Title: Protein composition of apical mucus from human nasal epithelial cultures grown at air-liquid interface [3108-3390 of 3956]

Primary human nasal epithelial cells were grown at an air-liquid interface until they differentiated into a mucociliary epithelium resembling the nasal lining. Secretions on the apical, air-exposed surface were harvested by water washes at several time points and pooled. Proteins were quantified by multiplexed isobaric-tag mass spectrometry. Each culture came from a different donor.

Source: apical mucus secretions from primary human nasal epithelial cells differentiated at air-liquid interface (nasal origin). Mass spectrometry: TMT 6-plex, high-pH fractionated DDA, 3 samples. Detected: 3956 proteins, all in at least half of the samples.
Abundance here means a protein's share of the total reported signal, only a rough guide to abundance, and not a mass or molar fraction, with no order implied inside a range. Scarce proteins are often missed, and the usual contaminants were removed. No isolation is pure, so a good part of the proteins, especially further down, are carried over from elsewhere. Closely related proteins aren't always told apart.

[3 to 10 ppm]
AAGAB (Alpha- and gamma-adaptin-binding protein p34): known location: cytoplasm and cytosol; ABHD11 (sn-1-specific diacylglycerol lipase ABHD11): known location: mitochondrion; ACAA1 (3-ketoacyl-CoA thiolase, peroxisomal): known location: peroxisome; ACE (Angiotensin-converting enzyme): known location: cell membrane and cytoplasm; ACIN1 (Apoptotic chromatin condensation inducer in the nucleus): known location: nucleus and nucleoplasm; AKAP13 (A-kinase anchor protein 13): known location: cytoplasm and cytosol; AKT2 (RAC-beta serine/threonine-protein kinase): known location: cytoplasm and nucleus; ALG1 (Chitobiosyldiphosphodolichol beta-mannosyltransferase): known location: endoplasmic reticulum; ANGPT1 (Angiopoietin-1): known location: secreted; ANKIB1 (Ankyrin repeat and IBR domain-containing protein 1); ARHGAP5 (Rho GTPase-activating protein 5): known location: cytoplasm and cell membrane; ARHGEF10L (Rho guanine nucleotide exchange factor 10-like protein): known location: cytoplasm; ARHGEF11 (Rho guanine nucleotide exchange factor 11): known location: cytoplasm and membrane; ATF6B (Cyclic AMP-dependent transcription factor ATF-6 beta): known location: endoplasmic reticulum and nucleus; ATP13A1 (Endoplasmic reticulum transmembrane helix translocase): known location: endoplasmic reticulum; ATP13A4 (Probable cation-transporting ATPase 13A4): known location: early endosome membrane and late endosome membrane; ATP5F1D (ATP synthase F(1) complex subunit delta, mitochondrial): known location: mitochondrion; B3GNT6 (Acetylgalactosaminyl-O-glycosyl-glycoprotein beta-1,3-N-acetylglucosaminyltransferase): known location: Golgi; B4GALT3 (Beta-1,4-galactosyltransferase 3): known location: Golgi; BBS9 (Protein PTHB1): known location: cytoplasm and cytoskeleton; BCAP29 (B-cell receptor-associated protein 29): known location: endoplasmic reticulum; BDKRB2 (B2 bradykinin receptor): known location: cell membrane; BIN1 (Myc box-dependent-interacting protein 1): known location: nucleus and cytoplasm; BPIFA2 (BPI fold-containing family A member 2): known location: secreted; BRK1 (Protein BRICK1): known location: cytoplasm and cytoskeleton; C1GALT1 (Glycoprotein-N-acetylgalactosamine 3-beta-galactosyltransferase 1): known location: membrane; CBL (E3 ubiquitin-protein ligase CBL): known location: cytoplasm and cell membrane; CCZ1B (Vacuolar fusion protein CCZ1 homolog B): known location: lysosome.
CD38 (ADP-ribosyl cyclase/cyclic ADP-ribose hydrolase 1): known location: cell surface and membrane; CDK11B (Cyclin-dependent kinase 11B): known location: cytoplasm and nucleus; CDV3 (Protein CDV3 homolog): known location: cytoplasm; CFAP58 (Cilia- and flagella-associated protein 58): known location: cell projection and cilium; CHM (Rab proteins geranylgeranyltransferase component A 1): known location: cytoplasm and cytosol; CHMP6 (Charged multivesicular body protein 6): known location: endomembrane system and endosome membrane; CHST14 (Carbohydrate sulfotransferase 14): known location: Golgi; CIMAP1B (Ciliary microtubule associated protein 1B): known location: cell projection and cilium; CLASP1 (CLIP-associating protein 1): known location: cytoplasm and cytoskeleton; CNOT3 (CCR4-NOT transcription complex subunit 3): known location: cytoplasm and nucleus; COASY (Bifunctional coenzyme A synthase): known location: cytoplasm and mitochondrion; COG2 (Conserved oligomeric Golgi complex subunit 2): known location: Golgi; COG3 (Conserved oligomeric Golgi complex subunit 3): known location: Golgi; COG7 (Conserved oligomeric Golgi complex subunit 7): known location: Golgi; COL16A1 (Collagen alpha-1(XVI) chain): known location: secreted and extracellular space; COL1A2 (Collagen alpha-2(I) chain): known location: secreted and extracellular space; COLGALT1 (Procollagen galactosyltransferase 1): known location: endoplasmic reticulum; COPS8 (COP9 signalosome complex subunit 8): known location: cytoplasm and nucleus; COX6B1 (Cytochrome c oxidase subunit 6B1): known location: mitochondrion; CRAT (Carnitine O-acetyltransferase): known location: endoplasmic reticulum and peroxisome; CRTAP (Cartilage-associated protein): known location: secreted and extracellular space; CTDSPL (CTD small phosphatase-like protein): known location: nucleus; CTNNBL1 (Beta-catenin-like protein 1): known location: nucleus and cytoplasm; CTR9 (RNA polymerase-associated protein CTR9 homolog): known location: nucleus; CTTNBP2NL (CTTNBP2 N-terminal-like protein): known location: cell projection and lamellipodium; CXADR (Coxsackievirus and adenovirus receptor): known location: cell membrane and basolateral cell membrane; CYB561 (Transmembrane ascorbate-dependent reductase CYB561): known location: cytoplasmic vesicle and secretory vesicle; CYB5B (Cytochrome b5 type B): known location: mitochondrion.
CYB5R2 (NADH-cytochrome b5 reductase 2); DDX60 (Probable ATP-dependent RNA helicase DDX60): known location: cytoplasm; DENND4C (DENN domain-containing protein 4C): known location: cytoplasmic vesicle membrane and cell membrane; DHRS1 (Dehydrogenase/reductase SDR family member 1): known location: endoplasmic reticulum; DHRS4 (Dehydrogenase/reductase SDR family member 4): known location: peroxisome and nucleus; DHX32 (Putative pre-mRNA-splicing factor ATP-dependent RNA helicase DHX32): known location: nucleus and mitochondrion; DIS3 (Exosome complex exonuclease RRP44): known location: cytoplasm and nucleus; DNAJC10 (DnaJ homolog subfamily C member 10): known location: endoplasmic reticulum; DOCK6 (Dedicator of cytokinesis protein 6): known location: cytoplasm and perinuclear region; DUOXA1 (Dual oxidase maturation factor 1): known location: membrane; DUOXA2 (Dual oxidase maturation factor 2): known location: endoplasmic reticulum; EEFSEC (Selenocysteine-specific elongation factor): known location: cytoplasm and nucleus; EFEMP2 (EGF-containing fibulin-like extracellular matrix protein 2): known location: secreted and extracellular space; EIF2B5 (Translation initiation factor eIF2B subunit epsilon): known location: cytoplasm and cytosol; ELMOD2 (ELMO domain-containing protein 2); EPHA1 (Ephrin type-A receptor 1): known location: cell membrane; EPS15 (Epidermal growth factor receptor substrate 15): known location: cytoplasm and cell membrane; ERBB2 (Receptor tyrosine-protein kinase erbB-2): known location: cell membrane and cell projection; ERLEC1 (Endoplasmic reticulum lectin 1): known location: endoplasmic reticulum; ETFDH (Electron transfer flavoprotein-ubiquinone oxidoreductase, mitochondrial): known location: mitochondrion; EXOC6B (Exocyst complex component 6B); FAM114A2 (Protein FAM114A2); FAM20B (Glycosaminoglycan xylosylkinase): known location: Golgi; FBXW9 (F-box/WD repeat-containing protein 9); FCHO2 (F-BAR domain only protein 2): known location: membrane and clathrin-coated pit; FDFT1 (Squalene synthase): known location: endoplasmic reticulum; FECH (Ferrochelatase, mitochondrial): known location: mitochondrion; FHL3 (Four and a half LIM domains protein 3): known location: nucleus and cytoplasm.
FMNL2 (Formin-like protein 2): known location: cytoplasm; FNBP1 (Formin-binding protein 1): known location: cytoplasm and cytoskeleton; GDPGP1 (GDP-D-glucose phosphorylase 1): known location: cytoplasm; GFOD1 (Glucose-fructose oxidoreductase domain containing 1); GRTP1 (Growth hormone-regulated TBC protein 1); GSDMB (Gasdermin-B): known location: cytoplasm and cell membrane; GSDME (Gasdermin-E): known location: cell membrane and cytoplasm; GXYLT1 (Glucoside xylosyltransferase 1): known location: membrane; HCAR2 (Hydroxycarboxylic acid receptor 2): known location: cell membrane; HCFC1 (Host cell factor 1): known location: cytoplasm and nucleus; HECTD1 (E3 ubiquitin-protein ligase HECTD1); HM13 (Signal peptide peptidase): known location: endoplasmic reticulum and membrane; HMGCS1 (Hydroxymethylglutaryl-CoA synthase, cytoplasmic): known location: cytoplasm; HMOX2 (Heme oxygenase 2): known location: microsome membrane and endoplasmic reticulum; HS1BP3 (HCLS1-binding protein 3); HSD17B8 ((3R)-3-hydroxyacyl-CoA dehydrogenase): known location: mitochondrion; IGSF3 (Immunoglobulin superfamily member 3): known location: membrane; IL36A (Interleukin-36 alpha): known location: cytoplasm and secreted; IQSEC1 (IQ motif and SEC7 domain-containing protein 1): known location: cytoplasm and nucleus; ITGA1 (Integrin alpha-1): known location: membrane; ITGB1BP1 (Integrin beta-1-binding protein 1): known location: nucleus and cytoplasm; ITPRID2 (Protein ITPRID2): known location: cytoplasm; ITSN1 (Intersectin-1): known location: endomembrane system and synapse; KCTD10 (BTB/POZ domain-containing adapter for CUL3-mediated RhoA degradation protein 3): known location: nucleus; KDM1A (Lysine-specific histone demethylase 1A): known location: nucleus and chromosome; KHNYN (Protein KHNYN); KIAA0319L (Dyslexia-associated protein KIAA0319-like protein): known location: cytoplasmic granule membrane and Golgi; L2HGDH (L-2-hydroxyglutarate dehydrogenase, mitochondrial): known location: mitochondrion.
LARS2 (Leucine--tRNA ligase, mitochondrial): known location: mitochondrion; LBP (Lipopolysaccharide-binding protein): known location: secreted and cytoplasmic granule membrane; LGALSL (Galectin-related protein); LIMCH1 (LIM and calponin homology domains-containing protein 1): known location: cytoplasm and cytoskeleton; LIMK2 (LIM domain kinase 2): known location: cytoplasm and cytoskeleton; LMTK2 (Serine/threonine-protein kinase LMTK2): known location: membrane; LOXL1 (Lysyl oxidase homolog 1): known location: secreted and extracellular space; LPCAT2 (Lysophosphatidylcholine acyltransferase 2): known location: endoplasmic reticulum and Golgi; LRRC4 (Leucine-rich repeat-containing protein 4): known location: membrane and postsynaptic cell membrane; LSM7 (U6 snRNA-associated Sm-like protein LSm7): known location: nucleus; LSM8 (U6 snRNA-associated Sm-like protein LSm8): known location: nucleus; LSS (Lanosterol synthase): known location: endoplasmic reticulum; LZIC (Protein LZIC); MALT1 (Mucosa-associated lymphoid tissue lymphoma translocation protein 1): known location: cytoplasm and perinuclear region; MAN2C1 (Alpha-mannosidase 2C1): known location: cytoplasm; MAP7D1 (MAP7 domain-containing protein 1): known location: cytoplasm and cytoskeleton; MARK3 (MAP/microtubule affinity-regulating kinase 3): known location: cell membrane and cell projection; MBNL1 (Muscleblind-like protein 1): known location: nucleus and cytoplasm; ME3 (NADP-dependent malic enzyme, mitochondrial): known location: mitochondrion; MOB3A (MOB kinase activator 3A); MRPL22 (Large ribosomal subunit protein uL22m): known location: mitochondrion; MRPL38 (Large ribosomal subunit protein mL38): known location: mitochondrion; MRPS22 (Small ribosomal subunit protein mS22): known location: mitochondrion; MTHFS (5-formyltetrahydrofolate cyclo-ligase): known location: cytoplasm; NAA25 (N-alpha-acetyltransferase 25, NatB auxiliary subunit): known location: cytoplasm; NAGPA (N-acetylglucosamine-1-phosphodiester alpha-N-acetylglucosaminidase): known location: Golgi; NCBP1 (Nuclear cap-binding protein subunit 1): known location: nucleus and cytoplasm; NDUFA9 (NADH dehydrogenase [ubiquinone] 1 alpha subcomplex subunit 9, mitochondrial): known location: mitochondrion.
NEK7 (Serine/threonine-protein kinase Nek7): known location: nucleus and cytoplasm; NLN (Neurolysin, mitochondrial): known location: mitochondrion and cytoplasm; NMD3 (60S ribosomal export protein NMD3): known location: cytoplasm and nucleus; NME5 (Nucleoside diphosphate kinase homolog 5): known location: cell projection and cilium; NNMT (Nicotinamide N-methyltransferase): known location: cytoplasm; NTPCR (Cancer-related nucleoside-triphosphatase); NUDCD2 (NudC domain-containing protein 2): known location: chromosome and centromere; NUDCD3 (NudC domain-containing protein 3); NUP205 (Nuclear pore complex protein Nup205): known location: nucleus and nuclear pore complex; NUP50 (Nuclear pore complex protein Nup50): known location: nucleus and nuclear pore complex; NUP98 (Nuclear pore complex protein Nup98-Nup96): known location: nucleus and nuclear pore complex; NXN (Nucleoredoxin): known location: cytoplasm and cytosol; OCRL (Inositol polyphosphate 5-phosphatase OCRL): known location: cytoplasmic vesicle and phagosome membrane; ODR4 (Protein odr-4 homolog): known location: membrane; OTUD7B (OTU domain-containing protein 7B): known location: cytoplasm and nucleus; OXR1 (Oxidation resistance protein 1): known location: mitochondrion; P2RY2 (P2Y purinoceptor 2): known location: cell membrane; PAXX (Protein PAXX): known location: nucleus and chromosome; PBXIP1 (Pre-B-cell leukemia transcription factor-interacting protein 1): known location: cytoplasm and cytoskeleton; PCDHB13 (Protocadherin beta-13): known location: cell membrane; PDIA5 (Protein disulfide-isomerase A5): known location: endoplasmic reticulum; PDLIM2 (PDZ and LIM domain protein 2): known location: cytoplasm and nucleus; PIGS (GPI-anchor transamidase component PIGS): known location: endoplasmic reticulum; PLEKHA7 (Pleckstrin homology domain-containing family A member 7): known location: cell junction and adherens junction; PLEKHF2 (Pleckstrin homology domain-containing family F member 2): known location: early endosome membrane and endoplasmic reticulum; PLRG1 (Pleiotropic regulator 1): known location: nucleus; PLXND1 (Plexin-D1): known location: cell membrane and cell projection; POLR1C (DNA-directed RNA polymerases I and III subunit RPAC1): known location: nucleus and nucleolus.
POLR2B (DNA-directed RNA polymerase II subunit RPB2): known location: nucleus; PPAT (Amidophosphoribosyltransferase); PPBP (Platelet basic protein): known location: secreted; PPM1H (Protein phosphatase 1H): known location: nucleus and cytoplasm; PPP1R18 (Phostensin): known location: cytoplasm and cytoskeleton; PPP4R2 (Serine/threonine-protein phosphatase 4 regulatory subunit 2): known location: cytoplasm and cytoskeleton; PPP6R2 (Serine/threonine-protein phosphatase 6 regulatory subunit 2): known location: cytoplasm; PRAF2 (PRA1 family protein 2): known location: endosome membrane; PRKAA2 (5'-AMP-activated protein kinase catalytic subunit alpha-2): known location: cytoplasm and nucleus; PRKCE (Protein kinase C epsilon type): known location: cytoplasm and cytoskeleton; PRODH (Proline dehydrogenase 1, mitochondrial): known location: mitochondrion; PRSS12 (Neurotrypsin): known location: secreted; PTGES (Prostaglandin E synthase): known location: membrane and cytoplasm; PTPN12 (Tyrosine-protein phosphatase non-receptor type 12): known location: cytoplasm and cell junction; PTPN13 (Tyrosine-protein phosphatase non-receptor type 13): known location: cytoplasm and cytoskeleton; PTPRA (Receptor-type tyrosine-protein phosphatase alpha): known location: cell membrane and cell junction; PTPRH (Receptor-type tyrosine-protein phosphatase H): known location: cell projection and microvillus membrane; PUM1 (Pumilio homolog 1): known location: cytoplasm and p-body; PYCR1 (Pyrroline-5-carboxylate reductase 1, mitochondrial): known location: mitochondrion; RAB11FIP5 (Rab11 family-interacting protein 5): known location: cytoplasm and recycling endosome membrane; RAB24 (Ras-related protein Rab-24): known location: cytoplasm and cytosol; RABEP2 (Rab GTPase-binding effector protein 2): known location: cytoplasm and early endosome; RABL6 (Rab-like protein 6): known location: cytoplasm and nucleus; RANBP3 (Ran-binding protein 3): known location: cytoplasm and nucleus; RASA1 (Ras GTPase-activating protein 1): known location: cytoplasm; RBX1 (E3 ubiquitin-protein ligase RBX1): known location: cytoplasm and nucleus; RHOQ (Rho-related GTP-binding protein RhoQ): known location: cytoplasm and cell membrane; RIPK1 (Receptor-interacting serine/threonine-protein kinase 1): known location: cytoplasm and cell membrane.
RMC1 (Regulator of MON1-CCZ1 complex): known location: lysosome and late endosome membrane; RNASEL (2-5A-dependent ribonuclease): known location: cytoplasm and mitochondrion; RNF14 (E3 ubiquitin-protein ligase RNF14): known location: cytoplasm and nucleus; ROPN1L (Ropporin-1-like protein): known location: cell projection and cilium; RPA2 (Replication protein A 32 kDa subunit): known location: nucleus and pml body; RPIA (Ribose-5-phosphate isomerase); RRAGC (Ras-related GTP-binding protein C): known location: cytoplasm and nucleus; RSPH4A (Radial spoke head protein 4 homolog A): known location: cytoplasm and cytoskeleton; RSPH9 (Radial spoke head protein 9 homolog): known location: cytoplasm and cytoskeleton; RWDD1 (RWD domain-containing protein 1); SARAF (Store-operated calcium entry-associated regulatory factor): known location: endoplasmic reticulum; SAT2 (Thialysine N-epsilon-acetyltransferase): known location: cytoplasm; SCAMP1 (Secretory carrier-associated membrane protein 1): known location: Golgi and recycling endosome membrane; SDR16C5 (Epidermal retinol dehydrogenase 2): known location: endoplasmic reticulum; SEC62 (Translocation protein SEC62): known location: endoplasmic reticulum; SEC63 (Translocation protein SEC63 homolog): known location: endoplasmic reticulum; SEMA3E (Semaphorin-3E): known location: secreted; SEPTIN10 (Septin-10): known location: cytoplasm and cytoskeleton; SESTD1 (SEC14 domain and spectrin repeat-containing protein 1); SH3BGRL2 (SH3 domain-binding glutamic acid-rich-like protein 2): known location: nucleus; SH3YL1 (SH3 domain-containing YSC84-like protein 1); SIRT5 (NAD-dependent protein deacylase sirtuin-5, mitochondrial): known location: mitochondrion and cytoplasm; SLC25A20 (Mitochondrial carnitine/acylcarnitine carrier protein): known location: mitochondrion; SLC27A4 (Long-chain fatty acid transport protein 4): known location: endoplasmic reticulum; SLC39A7 (Zinc transporter SLC39A7): known location: endoplasmic reticulum and Golgi; SNAP29 (Synaptosomal-associated protein 29): known location: cytoplasm and Golgi; SNCA (Alpha-synuclein): known location: cytoplasm and membrane; SPATS2L (SPATS2-like protein): known location: cytoplasm and nucleus.
SPPL2A (Signal peptide peptidase-like 2A): known location: late endosome membrane and lysosome; SPTLC1 (Serine palmitoyltransferase 1): known location: endoplasmic reticulum; SRSF9 (Serine/arginine-rich splicing factor 9): known location: nucleus; STAM (Signal transducing adapter molecule 1): known location: cytoplasm and early endosome membrane; STAT5A (Signal transducer and activator of transcription 5A): known location: cytoplasm and nucleus; STUB1 (E3 ubiquitin-protein ligase CHIP): known location: cytoplasm and nucleus; STX12 (Syntaxin-12): known location: endosome membrane and Golgi; SUN1 (SUN domain-containing protein 1): known location: nucleus; SYAP1 (Synapse-associated protein 1): known location: cytoplasm and perinuclear region; SYK (Tyrosine-protein kinase SYK): known location: cell membrane and cytoplasm; TAX1BP1 (Tax1-binding protein 1): known location: cytoplasm and mitochondrion; TBC1D23 (TBC1 domain family member 23): known location: Golgi and cytoplasmic vesicle; TBC1D24 (TBC1 domain family member 24): known location: cell membrane and cytoplasm; TBRG4 (FAST kinase domain-containing protein 4): known location: mitochondrion; TCEA1 (Transcription elongation factor A protein 1): known location: nucleus; TMED3 (Transmembrane emp24 domain-containing protein 3): known location: endoplasmic reticulum and Golgi; TMEM109 (Voltage-gated monoatomic cation channel TMEM109): known location: nucleus and endoplasmic reticulum; TMEM205 (Transmembrane protein 205): known location: membrane; TMEM238 (Transmembrane protein 238): known location: membrane; TMEM67 (Meckelin): known location: cell membrane and endoplasmic reticulum; TMPO (Lamina-associated polypeptide 2, isoform alpha): known location: nucleus and chromosome; TMPRSS11D (Transmembrane protease serine 11D): known location: cell membrane and secreted; TMPRSS11E (Transmembrane protease serine 11E): known location: cell membrane and secreted; TMTC3 (Protein O-mannosyl-transferase TMTC3): known location: membrane and endoplasmic reticulum; TNFAIP8L1 (Tumor necrosis factor alpha-induced protein 8-like protein 1): known location: cytoplasm; TNPO3 (Transportin-3): known location: nucleus and cytoplasm; TRAF3 (TNF receptor-associated factor 3): known location: cytoplasm and endosome; TRAF4 (TNF receptor-associated factor 4): known location: cytoplasm and nucleus.
TRAFD1 (TRAF-type zinc finger domain-containing protein 1); TRAPPC2L (Trafficking protein particle complex subunit 2-like protein): known location: cytoplasm and perinuclear region; TRAPPC9 (Trafficking protein particle complex subunit 9): known location: Golgi and endoplasmic reticulum; TRIP11 (Thyroid receptor-interacting protein 11): known location: Golgi and cytoplasm; TSFM (Elongation factor Ts, mitochondrial): known location: mitochondrion; TTC17 (Tetratricopeptide repeat protein 17): known location: cytoplasm and cell membrane; TTC38 (Tetratricopeptide repeat protein 38); TTC39B (Tetratricopeptide repeat protein 39B); TTC7A (Tetratricopeptide repeat protein 7A): known location: cytoplasm and cell membrane; UBASH3B (Ubiquitin-associated and SH3 domain-containing protein B): known location: cytoplasm and nucleus; UBE2E1 (Ubiquitin-conjugating enzyme E2 E1): known location: nucleus; UBR1 (E3 ubiquitin-protein ligase UBR1): known location: cytoplasm and cytosol; UEVLD (Ubiquitin-conjugating enzyme E2 variant 3); UFM1 (Ubiquitin-fold modifier 1): known location: nucleus and cytoplasm; USP24 (Ubiquitin carboxyl-terminal hydrolase 24); UTRN (Utrophin): known location: postsynaptic cell membrane and cytoplasm; VPS52 (Vacuolar protein sorting-associated protein 52 homolog): known location: Golgi and endosome membrane; VWA8 (von Willebrand factor A domain-containing protein 8): known location: mitochondrion and peroxisome; WARS2 (Tryptophan--tRNA ligase, mitochondrial): known location: mitochondrion; WASHC2A (WASH complex subunit 2A): known location: early endosome membrane and cell membrane; WASHC4 (WASH complex subunit 4): known location: early endosome; WDR13 (WD repeat-containing protein 13): known location: nucleus; WDR20 (WD repeat-containing protein 20): known location: cytoplasm and nucleus; WNT7B (Protein Wnt-7b): known location: secreted and extracellular space; WWTR1 (WW domain-containing transcription regulator protein 1): known location: nucleus and cytoplasm; XRCC1 (DNA repair protein XRCC1): known location: nucleus and chromosome; XXYLT1 (Xyloside xylosyltransferase 1): known location: endoplasmic reticulum; YTHDC1 (YTH domain-containing protein 1): known location: nucleus.
ZDHHC5 (Palmitoyltransferase ZDHHC5): known location: cell membrane and synapse; ZMPSTE24 (CAAX prenyl protease 1 homolog): known location: endoplasmic reticulum and nucleus; ZNF540 (Zinc finger protein 540): known location: nucleus and cytoplasm.